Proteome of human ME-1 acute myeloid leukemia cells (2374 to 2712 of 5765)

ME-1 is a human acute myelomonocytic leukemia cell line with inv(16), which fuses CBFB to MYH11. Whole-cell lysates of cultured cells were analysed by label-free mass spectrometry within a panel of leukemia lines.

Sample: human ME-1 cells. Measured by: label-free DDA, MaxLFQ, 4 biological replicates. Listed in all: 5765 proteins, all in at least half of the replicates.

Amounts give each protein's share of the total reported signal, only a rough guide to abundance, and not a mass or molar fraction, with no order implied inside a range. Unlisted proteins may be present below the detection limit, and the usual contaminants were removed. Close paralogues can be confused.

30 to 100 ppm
Gene,Protein name
ABHD12,Lysophosphatidylserine lipase ABHD12
ABRAXAS2,BRISC complex subunit Abraxas 2
ACOT9,"Acyl-coenzyme A thioesterase 9, mitochondrial"
ACSL1,Long-chain-fatty-acid--CoA ligase 1
ACTBL2,Beta-actin-like protein 2
ADD3,Gamma-adducin
ADGRE5,Adhesion G protein-coupled receptor E5
ADI1,Acireductone dioxygenase
ADISSP,Adipose-secreted signaling protein
ADPRS,ADP-ribosylhydrolase ARH3
AGMAT,"Guanidino acid hydrolase, mitochondrial"
AGPAT3,1-acyl-sn-glycerol-3-phosphate acyltransferase gamma
AKAP8L,A-kinase anchor protein 8-like
AKAP9,A-kinase anchor protein 9
ALCAM,CD166 antigen
ALG1,Chitobiosyldiphosphodolichol beta-mannosyltransferase
ALG5,Dolichyl-phosphate beta-glucosyltransferase
AP3S1,AP-3 complex subunit sigma-1
ARF6,ADP-ribosylation factor 6
ARID1B,AT-rich interactive domain-containing protein 1B
ARMC1,Armadillo repeat-containing protein 1
ASF1A,Histone chaperone ASF1A
ATP6V0D1,V-type proton ATPase subunit d 1
ATP6V1F,V-type proton ATPase subunit F
ATRX,Transcriptional regulator ATRX
BABAM2,BRISC and BRCA1-A complex member 2
BCL2L13,Bcl-2-like protein 13
BIRC6,Dual E2 ubiquitin-conjugating enzyme/E3 ubiquitin-protein ligase BIRC6
BOD1L1,Biorientation of chromosomes in cell division protein 1-like 1
BRK1,Protein BRICK1
BTAF1,TATA-binding protein-associated factor 172
C11orf54,Ester hydrolase C11orf54
C19orf25,UPF0449 protein C19orf25
C8orf82,UPF0598 protein C8orf82
CAB39,Calcium-binding protein 39
CAMK1D,Calcium/calmodulin-dependent protein kinase type 1D
CARHSP1,Calcium-regulated heat-stable protein 1
CASP2,Caspase-2
CAVIN1,Caveolae-associated protein 1
CBFB,Core-binding factor subunit beta
CCDC12,Coiled-coil domain-containing protein 12
CCDC25,Coiled-coil domain-containing protein 25
CCM2,Cerebral cavernous malformations 2 protein
CCS,Copper chaperone for superoxide dismutase
CD151,CD151 antigen
CD63,CD63 antigen
CD81,CD81 antigen
CDK4,Cyclin-dependent kinase 4
CGGBP1,CGG triplet repeat-binding protein 1
CHMP6,Charged multivesicular body protein 6
CHMP7,Charged multivesicular body protein 7
CHP1,Calcineurin B homologous protein 1
CISD1,CDGSH iron-sulfur domain-containing protein 1
CLASP1,CLIP-associating protein 1
CLCC1,Chloride channel CLIC-like protein 1
CLIP1,CAP-Gly domain-containing linker protein 1
CLPP,"ATP-dependent Clp protease proteolytic subunit, mitochondrial"
CMPK2,"UMP-CMP kinase 2, mitochondrial"
CNOT3,CCR4-NOT transcription complex subunit 3
COA7,Cytochrome c oxidase assembly factor 7
COIL,Coilin
COMMD9,COMM domain-containing protein 9
COPS7B,COP9 signalosome complex subunit 7b
COX6A1,"Cytochrome c oxidase subunit 6A1, mitochondrial"
CRTAP,Cartilage-associated protein
CSNK1A1/CSNK1A1L,Casein kinase I isoform alpha
CSTF2,Cleavage stimulation factor subunit 2
CTDP1,RNA polymerase II subunit A C-terminal domain phosphatase
CTNNA1,Catenin alpha-1
CTSS,Cathepsin S
CUL3,Cullin-3
CWC15,Spliceosome-associated protein CWC15 homolog
CXXC1,CXXC-type zinc finger protein 1
CYB5A,Cytochrome b5
CYB5R1,NADH-cytochrome b5 reductase 1
DCUN1D5,DCN1-like protein 5
DDX51,ATP-dependent RNA helicase DDX51
DGKZ,Diacylglycerol kinase zeta
DHCR24,Delta(24)-sterol reductase
DHFR,Dihydrofolate reductase
DHODH,"Dihydroorotate dehydrogenase (quinone), mitochondrial"
DHX36,ATP-dependent DNA/RNA helicase DHX36
DHX37,Probable ATP-dependent RNA helicase DHX37
DIP2B,Disco-interacting protein 2 homolog B
DNAJC1,DnaJ homolog subfamily C member 1
DNAJC19,Mitochondrial import inner membrane translocase subunit TIM14
DOCK7,Dedicator of cytokinesis protein 7
DOK3,Docking protein 3
E9PSI1,Transmembrane 9 superfamily member
EEFSEC,Selenocysteine-specific elongation factor
EFL1,Elongation factor-like GTPase 1
EIF2B5,Translation initiation factor eIF2B subunit epsilon
EIF4EBP1,Eukaryotic translation initiation factor 4E-binding protein 1
EIPR1,EARP and GARP complex-interacting protein 1
ELP1,Elongator complex protein 1
EML4,Echinoderm microtubule-associated protein-like 4
ENDOD1,Endonuclease domain-containing 1 protein
ENG,Endoglin
ERAP2,Endoplasmic reticulum aminopeptidase 2
ERCC2,General transcription and DNA repair factor IIH helicase subunit XPD
ETFDH,"Electron transfer flavoprotein-ubiquinone oxidoreductase, mitochondrial"
EVL,Ena/VASP-like protein
EXOC1,Exocyst complex component 1
EXOSC4,Exosome complex component RRP41
F5H0B0,
FADS2,Acyl-CoA 6-desaturase
FAHD2A,"Oxaloacetate tautomerase FAHD2A, mitochondrial"
FDXR,"NADPH:adrenodoxin oxidoreductase, mitochondrial"
FRG1,Protein FRG1
FTO,Alpha-ketoglutarate-dependent dioxygenase FTO
FYB1,FYN-binding protein 1
GABPB1,GA-binding protein subunit beta-1
GATAD2B,Transcriptional repressor p66-beta
GCLM,Glutamate--cysteine ligase regulatory subunit
GGH,Gamma-glutamyl hydrolase
GINS3,DNA replication complex GINS protein PSF3
GLG1,Golgi apparatus protein 1
GLUL,Glutamine synthetase
GMIP,GEM-interacting protein
GMPPB,Mannose-1-phosphate guanylyltransferase catalytic subunit beta
GMPR2,GMP reductase 2
GNAI1,Guanine nucleotide-binding protein G(i) subunit alpha-1
GNB2,Guanine nucleotide-binding protein G(I)/G(S)/G(T) subunit beta-2
GNL1,Guanine nucleotide-binding protein-like 1
GNL2,Nucleolar GTP-binding protein 2
GNPNAT1,Glucosamine 6-phosphate N-acetyltransferase
GOLPH3,Golgi phosphoprotein 3
GOPC,Golgi-associated PDZ and coiled-coil motif-containing protein
GPKOW,G-patch domain and KOW motifs-containing protein
GTF2B,Transcription initiation factor IIB
GTF2F1,General transcription factor IIF subunit 1
HAGH,"Hydroxyacylglutathione hydrolase, mitochondrial"
HCCS,Holocytochrome c-type synthase
HEBP1,Heme-binding protein 1
HERC2,E3 ubiquitin-protein ligase HERC2
HERC4,Probable E3 ubiquitin-protein ligase HERC4
HSDL2,Hydroxysteroid dehydrogenase-like protein 2
HSPBP1,Hsp70-binding protein 1
IFIT5,Interferon-induced protein with tetratricopeptide repeats 5
IGFBP2,Insulin-like growth factor-binding protein 2
IKBKG,NF-kappa-B essential modulator
ILKAP,Integrin-linked kinase-associated serine/threonine phosphatase 2C
INTS4,Integrator complex subunit 4
INTS5,Integrator complex subunit 5
IRF5,Interferon regulatory factor 5
ISOC1,Isochorismatase domain-containing protein 1
ITM2A,Integral membrane protein 2A
ITSN2,Intersectin-2
IWS1,Protein IWS1 homolog
KIF2C,Kinesin-like protein KIF2C
KPNA6,Importin subunit alpha-7
KRAS,GTPase KRas
L2HGDH,"L-2-hydroxyglutarate dehydrogenase, mitochondrial"
LAMTOR3,Ragulator complex protein LAMTOR3
LIMA1,LIM domain and actin-binding protein 1
LIMD2,LIM domain-containing protein 2
LSG1,Large subunit GTPase 1 homolog
LYRM7,Complex III assembly factor LYRM7
MAK16,Protein MAK16 homolog
MATK,Megakaryocyte-associated tyrosine-protein kinase
MBD3,Methyl-CpG-binding domain protein 3
MCU,"Calcium uniporter protein, mitochondrial"
METTL13,eEF1A lysine and N-terminal methyltransferase
MFN2,Mitofusin-2
MFSD10,Major facilitator superfamily domain-containing protein 10
MICOS13,MICOS complex subunit MIC13
MIPEP,Mitochondrial intermediate peptidase
MRPL3,Large ribosomal subunit protein uL3m
MRPL30,Large ribosomal subunit protein uL30m
MRPL42,Large ribosomal subunit protein mL42
MRPL43,Large ribosomal subunit protein mL43
MRPL48,Large ribosomal subunit protein mL48
MRPL53,Large ribosomal subunit protein mL53
MRPL9,Large ribosomal subunit protein bL9m
MRPS18B,Small ribosomal subunit protein mS40
MRPS26,Small ribosomal subunit protein mS26
MRPS30,Large ribosomal subunit protein mL65
MSI2,RNA-binding protein Musashi homolog 2
MT-CO3,Cytochrome c oxidase subunit 3
MTPAP,"Poly(A) RNA polymerase, mitochondrial"
MTX2,Metaxin-2
MYG1,MYG1 exonuclease
MYH14,Myosin-14
MYO5A,Unconventional myosin-Va
NAPG,Gamma-soluble NSF attachment protein
NCOA5,Nuclear receptor coactivator 5
NDRG1,Protein NDRG1
NDUFB11,"NADH dehydrogenase [ubiquinone] 1 beta subcomplex subunit 11, mitochondrial"
NDUFB6,NADH dehydrogenase [ubiquinone] 1 beta subcomplex subunit 6
NDUFB9,NADH dehydrogenase [ubiquinone] 1 beta subcomplex subunit 9
NDUFS5,NADH dehydrogenase [ubiquinone] iron-sulfur protein 5
NDUFS6,"NADH dehydrogenase [ubiquinone] iron-sulfur protein 6, mitochondrial"
NDUFS8,"NADH dehydrogenase [ubiquinone] iron-sulfur protein 8, mitochondrial"
NDUFV2,"NADH dehydrogenase [ubiquinone] flavoprotein 2, mitochondrial"
NEDD4,E3 ubiquitin-protein ligase NEDD4
NELFB,Negative elongation factor B
NELFCD,Negative elongation factor C/D
NENF,Neudesin
NHERF2,Na(+)/H(+) exchange regulatory cofactor NHE-RF2
NME3,Nucleoside diphosphate kinase 3
NOB1,RNA-binding protein NOB1
NOP10,H/ACA ribonucleoprotein complex subunit 3
NPR3,Atrial natriuretic peptide receptor 3
NPTN,Neuroplastin
NSMAF,Protein FAN
NT5C,"5'(3')-deoxyribonucleotidase, cytosolic type"
NT5C3A,Cytosolic 5'-nucleotidase 3A
NUDT2,Bis(5'-nucleosyl)-tetraphosphatase [asymmetrical]
NUP37,Nucleoporin Nup37
NUP58,Nucleoporin p58/p45
NUP88,Nuclear pore complex protein Nup88
OARD1,ADP-ribose glycohydrolase OARD1
PACS1,Phosphofurin acidic cluster sorting protein 1
PAF1,RNA polymerase II-associated factor 1 homolog
PALD1,Paladin
PC,"Pyruvate carboxylase, mitochondrial"
PFDN4,Prefoldin subunit 4
PHIP,PH-interacting protein
PHKB,Phosphorylase b kinase regulatory subunit beta
PHPT1,14 kDa phosphohistidine phosphatase
PITHD1,PITH domain-containing protein 1
PLCB3,"1-phosphatidylinositol 4,5-bisphosphate phosphodiesterase beta-3"
PLCG2,"1-phosphatidylinositol 4,5-bisphosphate phosphodiesterase gamma-2"
POLR1E,DNA-directed RNA polymerase I subunit RPA49
PPCS,Phosphopantothenate--cysteine ligase
PPFIA1,Liprin-alpha-1
PPP4R3A,Serine/threonine-protein phosphatase 4 regulatory subunit 3A
PPP6C,Serine/threonine-protein phosphatase 6 catalytic subunit
PPWD1,Peptidylprolyl isomerase domain and WD repeat-containing protein 1
PRAM1,PML-RARA-regulated adapter molecule 1
PRKACB,cAMP-dependent protein kinase catalytic subunit beta
PRKCB,Protein kinase C beta type
PRKRA,Interferon-inducible double-stranded RNA-dependent protein kinase activator A
PRPF38A,Pre-mRNA-splicing factor 38A
PSMB5,Proteasome subunit beta type-5
PSMD5,26S proteasome non-ATPase regulatory subunit 5
PSME3IP1,PSME3-interacting protein
PTCD1,"Pentatricopeptide repeat-containing protein 1, mitochondrial"
PTGES2,Prostaglandin E synthase 2
PTGR3,Prostaglandin reductase 3
PTP4A2,Protein tyrosine phosphatase type IVA 2
PTPN12,Tyrosine-protein phosphatase non-receptor type 12
PXK,PX domain-containing protein kinase-like protein
PYCARD,Apoptosis-associated speck-like protein containing a CARD
PYCR3,Pyrroline-5-carboxylate reductase 3
PYM1,Partner of Y14 and mago
RAB11B,Ras-related protein Rab-11B
RAB11FIP1,Rab11 family-interacting protein 1
RAB34,Ras-related protein Rab-34
RALA,Ras-related protein Ral-A
RALGAPA2,Ral GTPase-activating protein subunit alpha-2
RALGAPB,Ral GTPase-activating protein subunit beta
RASSF2,Ras association domain-containing protein 2
RBBP6,E3 ubiquitin-protein ligase RBBP6
RCOR1,REST corepressor 1
RER1,Protein RER1
RHEB,GTP-binding protein Rheb
RHOT2,Mitochondrial Rho GTPase 2
RIC8A,Chaperone Ric-8A
RIOX1,Ribosomal oxygenase 1
RNASEH2C,Ribonuclease H2 subunit C
RNF2,E3 ubiquitin-protein ligase RING2
RNPS1,RNA-binding protein with serine-rich domain 1
RPL37A,Ribosomal protein L37a
RREB1,Ras-responsive element-binding protein 1
RRP7A,Ribosomal RNA-processing protein 7 homolog A
RRP8,Ribosomal RNA-processing protein 8
RTCA,RNA 3'-terminal phosphate cyclase
RTF2,Replication termination factor 2
RUNX1,Runt-related transcription factor 1
SAMSN1,SAM domain-containing protein SAMSN-1
SAR1B,Small COPII coat GTPase SAR1B
SBDS,Ribosome maturation protein SBDS
SCO1,"Protein SCO1 homolog, mitochondrial"
SCPEP1,Retinoid-inducible serine carboxypeptidase
SEC24B,Protein transport protein Sec24B
SEC24D,Protein transport protein Sec24D
SEC61B,Protein transport protein Sec61 subunit beta
SEC62,Translocation protein SEC62
SEH1L,Nucleoporin SEH1
SELPLG,P-selectin glycoprotein ligand 1
SERF2,Small EDRK-rich factor 2
SERPINB8,Serpin B8
SETD3,Actin-histidine N-methyltransferase
SLC25A20,Mitochondrial carnitine/acylcarnitine carrier protein
SLC29A1,Equilibrative nucleoside transporter 1
SLC4A1AP,Kanadaptin
SLFN11,Schlafen family member 11
SMAD3,Mothers against decapentaplegic homolog 3
SNAP29,Synaptosomal-associated protein 29
SPCS3,Signal peptidase complex subunit 3
SPEN,Msx2-interacting protein
SRSF4,Serine/arginine-rich splicing factor 4
STAT5B,Signal transducer and activator of transcription 5B
STAT6,Signal transducer and activator of transcription 6
SUGP2,SURP and G-patch domain-containing protein 2
SUMO1,Small ubiquitin-related modifier 1
SURF4,Surfeit locus protein 4
SYK,Tyrosine-protein kinase SYK
TACC1,Transforming acidic coiled-coil-containing protein 1
TASOR,Protein TASOR
TFB2M,"Dimethyladenosine transferase 2, mitochondrial"
THOC7,THO complex subunit 7
TIMM10,Mitochondrial import inner membrane translocase subunit Tim10
TM9SF4,Transmembrane 9 superfamily member 4
TMA16,Translation machinery-associated protein 16
TMEM126A,Transmembrane protein 126A
TMEM63A,Mechanosensitive cation channel TMEM63A
TMEM97,Sigma intracellular receptor 2
TNKS1BP1,182 kDa tankyrase-1-binding protein
TP53RK,EKC/KEOPS complex subunit TP53RK
TRAPPC3,Trafficking protein particle complex subunit 3
TRIM24,Transcription intermediary factor 1-alpha
TRIM33,E3 ubiquitin-protein ligase TRIM33
TRIP11,Thyroid receptor-interacting protein 11
TRMT5,tRNA (guanine(37)-N(1))-methyltransferase
TSG101,Tumor susceptibility gene 101 protein
TUBA1C,Tubulin alpha-1C chain
TXN2,"Thioredoxin, mitochondrial"
UBAP2,Ubiquitin-associated protein 2
UBE2C,Ubiquitin-conjugating enzyme E2 C
URI1,Unconventional prefoldin RPB5 interactor 1
USP11,Ubiquitin carboxyl-terminal hydrolase 11
USP48,Ubiquitin carboxyl-terminal hydrolase 48
UTP3,Something about silencing protein 10
VKORC1L1,Vitamin K epoxide reductase complex subunit 1-like protein 1
VPS18,Vacuolar protein sorting-associated protein 18 homolog
VPS33A,Vacuolar protein sorting-associated protein 33A
VPS33B,Vacuolar protein sorting-associated protein 33B
VPS35L,VPS35 endosomal protein-sorting factor-like
WDR26,WD repeat-containing protein 26
WDR33,pre-mRNA 3' end processing protein WDR33
WDR46,WD repeat-containing protein 46
YKT6,Synaptobrevin homolog YKT6
YME1L1,ATP-dependent zinc metalloprotease YME1L1
YTHDC1,YTH domain-containing protein 1
ZC3HC1,Zinc finger C3HC-type protein 1
ZEB2,Zinc finger E-box-binding homeobox 2
ZNF598,E3 ubiquitin-protein ligase ZNF598